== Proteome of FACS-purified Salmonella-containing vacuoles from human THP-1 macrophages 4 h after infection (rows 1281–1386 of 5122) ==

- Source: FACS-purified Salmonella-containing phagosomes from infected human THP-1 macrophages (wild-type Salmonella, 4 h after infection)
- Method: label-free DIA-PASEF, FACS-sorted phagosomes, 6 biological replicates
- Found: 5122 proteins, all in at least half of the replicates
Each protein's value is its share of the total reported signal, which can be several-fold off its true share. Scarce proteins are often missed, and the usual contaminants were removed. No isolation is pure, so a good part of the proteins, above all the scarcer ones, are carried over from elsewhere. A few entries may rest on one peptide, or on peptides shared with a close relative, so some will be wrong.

{"symbol": "CYB5R1", "accession": "Q9UHQ9", "description": "NADH-cytochrome b5 reductase 1", "matched_species": "Homo sapiens", "abundance (ppm)": 120, "found_in": "6/6", "known_location": "membrane"}
{"symbol": "RPL36AL", "accession": "Q969Q0", "description": "Ribosomal protein eL42-like", "matched_species": "Homo sapiens", "abundance (ppm)": 120, "found_in": "6/6", "known_location": "cytoplasm"}
{"symbol": "DNAJC3", "accession": "Q13217", "description": "DnaJ homolog subfamily C member 3", "matched_species": "Homo sapiens", "abundance (ppm)": 120, "found_in": "6/6", "known_location": "endoplasmic reticulum"}
{"symbol": "rplM", "accession": "A0A0H3NGI3", "description": "Large ribosomal subunit protein uL13", "matched_species": "Salmonella enterica", "abundance (ppm)": 120, "found_in": "6/6", "known_location": ""}
{"symbol": "RPS23", "accession": "P62266", "description": "Small ribosomal subunit protein uS12", "matched_species": "Homo sapiens", "abundance (ppm)": 120, "found_in": "6/6", "known_location": "cytoplasm and cytosol"}
{"symbol": "ALDH3A2", "accession": "P51648", "description": "Aldehyde dehydrogenase family 3 member A2", "matched_species": "Homo sapiens", "abundance (ppm)": 120, "found_in": "6/6", "known_location": "microsome membrane and endoplasmic reticulum"}
{"symbol": "DDX3X", "accession": "O00571", "description": "ATP-dependent RNA helicase DDX3X", "matched_species": "Homo sapiens", "abundance (ppm)": 120, "found_in": "6/6", "known_location": "cell membrane and nucleus"}
{"symbol": "POLR1C", "accession": "O15160", "description": "DNA-directed RNA polymerases I and III subunit RPAC1", "matched_species": "Homo sapiens", "abundance (ppm)": 120, "found_in": "6/6", "known_location": "nucleus and nucleolus"}
{"symbol": "SCAMP3", "accession": "O14828", "description": "Secretory carrier-associated membrane protein 3", "matched_species": "Homo sapiens", "abundance (ppm)": 120, "found_in": "6/6", "known_location": "membrane"}
{"symbol": "LEMD2", "accession": "Q8NC56", "description": "LEM domain-containing protein 2", "matched_species": "Homo sapiens", "abundance (ppm)": 120, "found_in": "6/6", "known_location": "nucleus and cytoplasm"}
{"symbol": "TOMM40L", "accession": "Q969M1", "description": "Mitochondrial import receptor subunit TOM40B", "matched_species": "Homo sapiens", "abundance (ppm)": 120, "found_in": "6/6", "known_location": "mitochondrion"}
{"symbol": "MRPS11", "accession": "P82912", "description": "Small ribosomal subunit protein uS11m", "matched_species": "Homo sapiens", "abundance (ppm)": 120, "found_in": "6/6", "known_location": "mitochondrion"}
{"symbol": "SPRY2", "accession": "O43597", "description": "Protein sprouty homolog 2", "matched_species": "Homo sapiens", "abundance (ppm)": 120, "found_in": "6/6", "known_location": "cytoplasm and cytoskeleton"}
{"symbol": "TRPV2", "accession": "Q9Y5S1", "description": "Transient receptor potential cation channel subfamily V member 2", "matched_species": "Homo sapiens", "abundance (ppm)": 120, "found_in": "6/6", "known_location": "cell membrane and cytoplasm"}
{"symbol": "AFG1L", "accession": "Q8WV93", "description": "AFG1-like ATPase", "matched_species": "Homo sapiens", "abundance (ppm)": 120, "found_in": "6/6", "known_location": "mitochondrion"}
{"symbol": "ribE", "accession": "A0A0H3NGB2", "description": "Riboflavin synthase", "matched_species": "Salmonella enterica", "abundance (ppm)": 120, "found_in": "6/6", "known_location": ""}
{"symbol": "ADGRE2", "accession": "Q9UHX3", "description": "Adhesion G protein-coupled receptor E2", "matched_species": "Homo sapiens", "abundance (ppm)": 120, "found_in": "6/6", "known_location": "cell membrane and cell projection"}
{"symbol": "ACOT8", "accession": "O14734", "description": "Acyl-coenzyme A thioesterase 8", "matched_species": "Homo sapiens", "abundance (ppm)": 120, "found_in": "6/6", "known_location": "peroxisome"}
{"symbol": "SL1344_1759", "accession": "A0A0H3NDQ2", "description": "PTS system mannose-specific EIIAB component", "matched_species": "Salmonella enterica", "abundance (ppm)": 120, "found_in": "6/6", "known_location": ""}
{"symbol": "LPCAT1", "accession": "Q8NF37", "description": "Lysophosphatidylcholine acyltransferase 1", "matched_species": "Homo sapiens", "abundance (ppm)": 120, "found_in": "6/6", "known_location": "endoplasmic reticulum and Golgi"}
{"symbol": "CD83", "accession": "Q01151", "description": "CD83 antigen", "matched_species": "Homo sapiens", "abundance (ppm)": 120, "found_in": "6/6", "known_location": "membrane"}
{"symbol": "rpsU", "accession": "A0A0H3NM35", "description": "Small ribosomal subunit protein bS21", "matched_species": "Salmonella enterica", "abundance (ppm)": 120, "found_in": "6/6", "known_location": ""}
{"symbol": "ABCB8", "accession": "Q9NUT2", "description": "Mitochondrial potassium channel ATP-binding subunit", "matched_species": "Homo sapiens", "abundance (ppm)": 110, "found_in": "6/6", "known_location": "mitochondrion"}
{"symbol": "BCS1L", "accession": "Q9Y276", "description": "Mitochondrial chaperone BCS1", "matched_species": "Homo sapiens", "abundance (ppm)": 110, "found_in": "6/6", "known_location": "mitochondrion"}
{"symbol": "TXN", "accession": "P10599", "description": "Thioredoxin", "matched_species": "Homo sapiens", "abundance (ppm)": 110, "found_in": "6/6", "known_location": "nucleus and cytoplasm"}
{"symbol": "ARF3/ARF1", "accession": "P61204", "description": "ADP-ribosylation factor 3", "matched_species": "Homo sapiens", "abundance (ppm)": 110, "found_in": "6/6", "known_location": "Golgi and cytoplasm"}
{"symbol": "ELOVL1", "accession": "Q9BW60", "description": "Very long chain fatty acid elongase 1", "matched_species": "Homo sapiens", "abundance (ppm)": 110, "found_in": "6/6", "known_location": "endoplasmic reticulum"}
{"symbol": "fldA", "accession": "A0A0H3NAQ7", "description": "Flavodoxin", "matched_species": "Salmonella enterica", "abundance (ppm)": 110, "found_in": "6/6", "known_location": ""}
{"symbol": "GNAQ", "accession": "P50148", "description": "Guanine nucleotide-binding protein G(q) subunit alpha", "matched_species": "Homo sapiens", "abundance (ppm)": 110, "found_in": "6/6", "known_location": "cell membrane and Golgi"}
{"symbol": "UQCR11", "accession": "O14957", "description": "Cytochrome b-c1 complex subunit 10", "matched_species": "Homo sapiens", "abundance (ppm)": 110, "found_in": "6/6", "known_location": "mitochondrion"}
{"symbol": "PABPC1", "accession": "P11940", "description": "Polyadenylate-binding protein 1", "matched_species": "Homo sapiens", "abundance (ppm)": 110, "found_in": "6/6", "known_location": "cytoplasm and stress granule"}
{"symbol": "SLC20A1", "accession": "Q8WUM9", "description": "Sodium-dependent phosphate transporter 1", "matched_species": "Homo sapiens", "abundance (ppm)": 110, "found_in": "6/6", "known_location": "cell membrane"}
{"symbol": "HNRNPA2B1", "accession": "P22626", "description": "Heterogeneous nuclear ribonucleoproteins A2/B1", "matched_species": "Homo sapiens", "abundance (ppm)": 110, "found_in": "6/6", "known_location": "nucleus and nucleoplasm"}
{"symbol": "KARS1", "accession": "Q15046", "description": "Lysine--tRNA ligase", "matched_species": "Homo sapiens", "abundance (ppm)": 110, "found_in": "6/6", "known_location": "cytoplasm and cytosol"}
{"symbol": "ARPC5", "accession": "O15511", "description": "Actin-related protein 2/3 complex subunit 5", "matched_species": "Homo sapiens", "abundance (ppm)": 110, "found_in": "6/6", "known_location": "cytoplasm and cytoskeleton"}
{"symbol": "MECR", "accession": "Q9BV79", "description": "Enoyl-[acyl-carrier-protein] reductase, mitochondrial", "matched_species": "Homo sapiens", "abundance (ppm)": 110, "found_in": "6/6", "known_location": "mitochondrion and cytoplasm"}
{"symbol": "HRC", "accession": "P23327", "description": "Sarcoplasmic reticulum histidine-rich calcium-binding protein", "matched_species": "Homo sapiens", "abundance (ppm)": 110, "found_in": "6/6", "known_location": "sarcoplasmic reticulum lumen"}
{"symbol": "XPNPEP3", "accession": "Q9NQH7", "description": "Xaa-Pro aminopeptidase 3", "matched_species": "Homo sapiens", "abundance (ppm)": 110, "found_in": "6/6", "known_location": "mitochondrion and cytoplasm"}
{"symbol": "KCNN4", "accession": "O15554", "description": "Intermediate conductance calcium-activated potassium channel protein 4", "matched_species": "Homo sapiens", "abundance (ppm)": 110, "found_in": "6/6", "known_location": "cell membrane and cell projection"}
{"symbol": "CSTB", "accession": "P04080", "description": "Cystatin-B", "matched_species": "Homo sapiens", "abundance (ppm)": 110, "found_in": "6/6", "known_location": "cytoplasm and nucleus"}
{"symbol": "LGALS3BP", "accession": "Q08380", "description": "Galectin-3-binding protein", "matched_species": "Homo sapiens", "abundance (ppm)": 110, "found_in": "6/6", "known_location": "secreted and extracellular space"}
{"symbol": "CYSTM1", "accession": "Q9H1C7", "description": "Cysteine-rich and transmembrane domain-containing protein 1", "matched_species": "Homo sapiens", "abundance (ppm)": 110, "found_in": "6/6", "known_location": "membrane"}
{"symbol": "FGR", "accession": "P09769", "description": "Tyrosine-protein kinase Fgr", "matched_species": "Homo sapiens", "abundance (ppm)": 110, "found_in": "6/6", "known_location": "cell membrane and cell projection"}
{"symbol": "rl18", "accession": "A0A0H3NGR0", "description": "Large ribosomal subunit protein uL18", "matched_species": "Salmonella enterica", "abundance (ppm)": 110, "found_in": "6/6", "known_location": ""}
{"symbol": "LSG1", "accession": "Q9H089", "description": "Large subunit GTPase 1 homolog", "matched_species": "Homo sapiens", "abundance (ppm)": 110, "found_in": "6/6", "known_location": "cytoplasm and endoplasmic reticulum"}
{"symbol": "TMPO", "accession": "P42167", "description": "Lamina-associated polypeptide 2, isoforms beta/gamma", "matched_species": "Homo sapiens", "abundance (ppm)": 110, "found_in": "6/6", "known_location": "nucleus and cytoplasm"}
{"symbol": "TMEM106B", "accession": "Q9NUM4", "description": "Transmembrane protein 106B", "matched_species": "Homo sapiens", "abundance (ppm)": 110, "found_in": "6/6", "known_location": "late endosome membrane and lysosome"}
{"symbol": "JUP", "accession": "P14923", "description": "Junction plakoglobin", "matched_species": "Homo sapiens", "abundance (ppm)": 110, "found_in": "6/6", "known_location": "cell junction and adherens junction"}
{"symbol": "LRCH1", "accession": "Q9Y2L9", "description": "Leucine-rich repeat and calponin homology domain-containing protein 1", "matched_species": "Homo sapiens", "abundance (ppm)": 110, "found_in": "6/6", "known_location": "cytoplasm"}
{"symbol": "ATP6V1F", "accession": "Q16864", "description": "V-type proton ATPase subunit F", "matched_species": "Homo sapiens", "abundance (ppm)": 110, "found_in": "6/6", "known_location": "cytoplasmic vesicle and secretory vesicle"}
{"symbol": "S100A11", "accession": "P31949", "description": "Protein S100-A11", "matched_species": "Homo sapiens", "abundance (ppm)": 110, "found_in": "6/6", "known_location": "cytoplasm and nucleus"}
{"symbol": "NAP1L1", "accession": "P55209", "description": "Nucleosome assembly protein 1-like 1", "matched_species": "Homo sapiens", "abundance (ppm)": 110, "found_in": "6/6", "known_location": "nucleus and melanosome"}
{"symbol": "SPN", "accession": "P16150", "description": "Leukosialin", "matched_species": "Homo sapiens", "abundance (ppm)": 110, "found_in": "6/6", "known_location": "membrane and cell projection"}
{"symbol": "UXS1", "accession": "Q8NBZ7", "description": "UDP-glucuronic acid decarboxylase 1", "matched_species": "Homo sapiens", "abundance (ppm)": 110, "found_in": "6/6", "known_location": "Golgi"}
{"symbol": "rpsK", "accession": "A0A0H3NSR3", "description": "Small ribosomal subunit protein uS11", "matched_species": "Salmonella enterica", "abundance (ppm)": 110, "found_in": "6/6", "known_location": ""}
{"symbol": "MRPL35", "accession": "Q9NZE8", "description": "Large ribosomal subunit protein bL35m", "matched_species": "Homo sapiens", "abundance (ppm)": 110, "found_in": "6/6", "known_location": "mitochondrion"}
{"symbol": "NRAS", "accession": "P01111", "description": "GTPase NRas", "matched_species": "Homo sapiens", "abundance (ppm)": 110, "found_in": "6/6", "known_location": "cell membrane and Golgi"}
{"symbol": "RRAGA", "accession": "Q7L523", "description": "Ras-related GTP-binding protein A", "matched_species": "Homo sapiens", "abundance (ppm)": 110, "found_in": "6/6", "known_location": "cytoplasm and nucleus"}
{"symbol": "DNAJC1", "accession": "Q96KC8", "description": "DnaJ homolog subfamily C member 1", "matched_species": "Homo sapiens", "abundance (ppm)": 110, "found_in": "6/6", "known_location": "endoplasmic reticulum and nucleus"}
{"symbol": "TIMM17A", "accession": "Q99595", "description": "Mitochondrial import inner membrane translocase subunit Tim17-A", "matched_species": "Homo sapiens", "abundance (ppm)": 110, "found_in": "6/6", "known_location": "mitochondrion"}
{"symbol": "SCD", "accession": "O00767", "description": "Stearoyl-CoA desaturase", "matched_species": "Homo sapiens", "abundance (ppm)": 110, "found_in": "6/6", "known_location": "endoplasmic reticulum"}
{"symbol": "SYNCRIP", "accession": "O60506", "description": "Heterogeneous nuclear ribonucleoprotein Q", "matched_species": "Homo sapiens", "abundance (ppm)": 110, "found_in": "6/6", "known_location": "cytoplasm and microsome"}
{"symbol": "KYAT3", "accession": "Q6YP21", "description": "Kynurenine--oxoglutarate transaminase 3", "matched_species": "Homo sapiens", "abundance (ppm)": 110, "found_in": "6/6", "known_location": ""}
{"symbol": "AGA", "accession": "P20933", "description": "N(4)-(beta-N-acetylglucosaminyl)-L-asparaginase", "matched_species": "Homo sapiens", "abundance (ppm)": 110, "found_in": "5/6", "known_location": "lysosome"}
{"symbol": "CYP51A1", "accession": "Q16850", "description": "Lanosterol 14-alpha demethylase", "matched_species": "Homo sapiens", "abundance (ppm)": 110, "found_in": "6/6", "known_location": "endoplasmic reticulum and microsome membrane"}
{"symbol": "rpmE", "accession": "A0A0H3NI90", "description": "Large ribosomal subunit protein bL31", "matched_species": "Salmonella enterica", "abundance (ppm)": 110, "found_in": "6/6", "known_location": ""}
{"symbol": "EPRS1", "accession": "P07814", "description": "Bifunctional glutamate/proline--tRNA ligase", "matched_species": "Homo sapiens", "abundance (ppm)": 110, "found_in": "6/6", "known_location": "cytoplasm and cytosol"}
{"symbol": "tig", "accession": "A0A0H3N8D8", "description": "Trigger factor", "matched_species": "Salmonella enterica", "abundance (ppm)": 110, "found_in": "6/6", "known_location": ""}
{"symbol": "ASAH1", "accession": "Q13510", "description": "Acid ceramidase", "matched_species": "Homo sapiens", "abundance (ppm)": 110, "found_in": "6/6", "known_location": "lysosome and secreted"}
{"symbol": "WDR1", "accession": "O75083", "description": "WD repeat-containing protein 1", "matched_species": "Homo sapiens", "abundance (ppm)": 110, "found_in": "6/6", "known_location": "cytoplasm and cytoskeleton"}
{"symbol": "MARS2", "accession": "Q96GW9", "description": "Methionine--tRNA ligase, mitochondrial", "matched_species": "Homo sapiens", "abundance (ppm)": 110, "found_in": "6/6", "known_location": "mitochondrion"}
{"symbol": "EMC2", "accession": "Q15006", "description": "ER membrane protein complex subunit 2", "matched_species": "Homo sapiens", "abundance (ppm)": 110, "found_in": "6/6", "known_location": "endoplasmic reticulum"}
{"symbol": "SEPTIN2", "accession": "Q15019", "description": "Septin-2", "matched_species": "Homo sapiens", "abundance (ppm)": 110, "found_in": "6/6", "known_location": "cytoplasm and cytoskeleton"}
{"symbol": "SLC7A1", "accession": "P30825", "description": "High affinity cationic amino acid transporter 1", "matched_species": "Homo sapiens", "abundance (ppm)": 110, "found_in": "6/6", "known_location": "cell membrane"}
{"symbol": "icdA", "accession": "A0A0H3NFQ6", "description": "Isocitrate dehydrogenase", "matched_species": "Salmonella enterica", "abundance (ppm)": 110, "found_in": "6/6", "known_location": ""}
{"symbol": "SERINC1", "accession": "Q9NRX5", "description": "Serine incorporator 1", "matched_species": "Homo sapiens", "abundance (ppm)": 110, "found_in": "6/6", "known_location": "endoplasmic reticulum"}
{"symbol": "ACAD11", "accession": "Q709F0", "description": "Acyl-CoA dehydrogenase family member 11", "matched_species": "Homo sapiens", "abundance (ppm)": 110, "found_in": "6/6", "known_location": "peroxisome and mitochondrion"}
{"symbol": "BLMH", "accession": "Q13867", "description": "Bleomycin hydrolase", "matched_species": "Homo sapiens", "abundance (ppm)": 110, "found_in": "6/6", "known_location": "cytoplasm and cytoplasmic granule"}
{"symbol": "sucB", "accession": "A0A0H3NAU2", "description": "Dihydrolipoyllysine-residue succinyltransferase component of 2-oxoglutarate dehydrogenase complex", "matched_species": "Salmonella enterica", "abundance (ppm)": 110, "found_in": "6/6", "known_location": ""}
{"symbol": "GDAP2", "accession": "Q9NXN4", "description": "Ganglioside-induced differentiation-associated protein 2", "matched_species": "Homo sapiens", "abundance (ppm)": 110, "found_in": "6/6", "known_location": ""}
{"symbol": "fabB", "accession": "A0A0H3NJU7", "description": "3-oxoacyl-[acyl-carrier-protein] synthase I", "matched_species": "Salmonella enterica", "abundance (ppm)": 110, "found_in": "6/6", "known_location": ""}
{"symbol": "CDIPT", "accession": "O14735", "description": "CDP-diacylglycerol--inositol 3-phosphatidyltransferase", "matched_species": "Homo sapiens", "abundance (ppm)": 110, "found_in": "6/6", "known_location": "endoplasmic reticulum and cell membrane"}
{"symbol": "MTNAP1", "accession": "Q9BSJ5", "description": "Mitochondrial nucleoid-associated protein 1", "matched_species": "Homo sapiens", "abundance (ppm)": 110, "found_in": "6/6", "known_location": "mitochondrion"}
{"symbol": "PCBP2", "accession": "Q15366", "description": "Poly(rC)-binding protein 2", "matched_species": "Homo sapiens", "abundance (ppm)": 110, "found_in": "6/6", "known_location": "nucleus and cytoplasm"}
{"symbol": "SLC27A4", "accession": "Q6P1M0", "description": "Long-chain fatty acid transport protein 4", "matched_species": "Homo sapiens", "abundance (ppm)": 110, "found_in": "6/6", "known_location": "endoplasmic reticulum"}
{"symbol": "ELOVL5", "accession": "Q9NYP7", "description": "Very long chain fatty acid elongase 5", "matched_species": "Homo sapiens", "abundance (ppm)": 110, "found_in": "6/6", "known_location": "endoplasmic reticulum and cell projection"}
{"symbol": "TAMM41", "accession": "Q96BW9", "description": "Phosphatidate cytidylyltransferase, mitochondrial", "matched_species": "Homo sapiens", "abundance (ppm)": 110, "found_in": "6/6", "known_location": "mitochondrion"}
{"symbol": "FAHD1", "accession": "Q6P587", "description": "Oxaloacetate tautomerase FAHD1, mitochondrial", "matched_species": "Homo sapiens", "abundance (ppm)": 110, "found_in": "6/6", "known_location": "mitochondrion and cytoplasm"}
{"symbol": "cdh-a", "accession": "A0A0H3NK19", "description": "CDP-diacylglycerol pyrophosphatase", "matched_species": "Salmonella enterica", "abundance (ppm)": 110, "found_in": "6/6", "known_location": ""}
{"symbol": "OAS3", "accession": "Q9Y6K5", "description": "2'-5'-oligoadenylate synthase 3", "matched_species": "Homo sapiens", "abundance (ppm)": 110, "found_in": "6/6", "known_location": "cytoplasm and nucleus"}
{"symbol": "sucA", "accession": "A0A0H3NJ45", "description": "oxoglutarate dehydrogenase (succinyl-transferring)", "matched_species": "Salmonella enterica", "abundance (ppm)": 110, "found_in": "6/6", "known_location": ""}
{"symbol": "RPS5", "accession": "P46782", "description": "Small ribosomal subunit protein uS7", "matched_species": "Homo sapiens", "abundance (ppm)": 110, "found_in": "6/6", "known_location": "cytoplasm and nucleus"}
{"symbol": "AURKAIP1", "accession": "Q9NWT8", "description": "Small ribosomal subunit protein mS38", "matched_species": "Homo sapiens", "abundance (ppm)": 110, "found_in": "6/6", "known_location": "mitochondrion and nucleus"}
{"symbol": "CCT8", "accession": "P50990", "description": "T-complex protein 1 subunit theta", "matched_species": "Homo sapiens", "abundance (ppm)": 110, "found_in": "6/6", "known_location": "cytoplasm and cytoskeleton"}
{"symbol": "iroN", "accession": "A0A0H3NKY8", "description": "TonB-dependent outer membrane siderophore receptor protein", "matched_species": "Salmonella enterica", "abundance (ppm)": 110, "found_in": "6/6", "known_location": ""}
{"symbol": "EMP3", "accession": "P54852", "description": "Epithelial membrane protein 3", "matched_species": "Homo sapiens", "abundance (ppm)": 110, "found_in": "6/6", "known_location": "membrane"}
{"symbol": "NXF1", "accession": "Q9UBU9", "description": "Nuclear RNA export factor 1", "matched_species": "Homo sapiens", "abundance (ppm)": 110, "found_in": "6/6", "known_location": "nucleus and nucleoplasm"}
{"symbol": "EMC1", "accession": "Q8N766", "description": "ER membrane protein complex subunit 1", "matched_species": "Homo sapiens", "abundance (ppm)": 110, "found_in": "6/6", "known_location": "endoplasmic reticulum"}
{"symbol": "FMNL1", "accession": "O95466", "description": "Formin-like protein 1", "matched_species": "Homo sapiens", "abundance (ppm)": 110, "found_in": "6/6", "known_location": "cytoplasm and cell membrane"}
{"symbol": "ILVBL", "accession": "A1L0T0", "description": "2-hydroxyacyl-CoA lyase 2", "matched_species": "Homo sapiens", "abundance (ppm)": 110, "found_in": "6/6", "known_location": "endoplasmic reticulum"}
{"symbol": "STARD3NL", "accession": "O95772", "description": "STARD3 N-terminal-like protein", "matched_species": "Homo sapiens", "abundance (ppm)": 110, "found_in": "6/6", "known_location": "late endosome membrane"}
{"symbol": "AP1G1", "accession": "O43747", "description": "AP-1 complex subunit gamma-1", "matched_species": "Homo sapiens", "abundance (ppm)": 110, "found_in": "6/6", "known_location": "Golgi and cytoplasmic vesicle"}
{"symbol": "MRPL51", "accession": "Q4U2R6", "description": "Large ribosomal subunit protein mL51", "matched_species": "Homo sapiens", "abundance (ppm)": 110, "found_in": "6/6", "known_location": "mitochondrion"}
{"symbol": "COPA", "accession": "P53621", "description": "Coatomer subunit alpha", "matched_species": "Homo sapiens", "abundance (ppm)": 110, "found_in": "6/6", "known_location": "cytoplasm and Golgi"}
{"symbol": "SNTB1", "accession": "Q13884", "description": "Beta-1-syntrophin", "matched_species": "Homo sapiens", "abundance (ppm)": 110, "found_in": "6/6", "known_location": "cell membrane and sarcolemma"}
{"symbol": "FARSB", "accession": "Q9NSD9", "description": "Phenylalanine--tRNA ligase beta subunit", "matched_species": "Homo sapiens", "abundance (ppm)": 110, "found_in": "6/6", "known_location": "cytoplasm"}